== UGGT1, UDP-glucose glycoprotein glucosyltransferase 1 in Oryctolagus cuniculus ==

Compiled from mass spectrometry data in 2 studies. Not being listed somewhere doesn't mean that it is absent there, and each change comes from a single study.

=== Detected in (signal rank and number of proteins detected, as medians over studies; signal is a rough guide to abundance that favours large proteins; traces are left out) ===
  heart left ventricle  rank 530 of 4300 (1 study)
  liver  rank 490 of 1100 (1 study)
  liver (Oryctolagus cuniculus with Rabbit haemorrhagic disease virus)  rank 520 of 1200 (1 study)